AGO2 (Protein argonaute-2), Chlorocebus sabaeus [A0A0D9RB41]

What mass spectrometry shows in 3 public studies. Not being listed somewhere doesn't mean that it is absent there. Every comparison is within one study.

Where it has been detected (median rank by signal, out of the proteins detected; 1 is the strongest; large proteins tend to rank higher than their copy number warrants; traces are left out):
Vero E6 cells (Chlorocebus sabaeus with Severe acute respiratory syndrome coronavirus 2)  no. 1900 of 5200 (2 studies, 1700 to 2100)
Vero E6 cells  no. 2000 of 5100 (2 studies, 1400 to 2500)
COS-7 cells  no. 3200 of 7900 (1 study)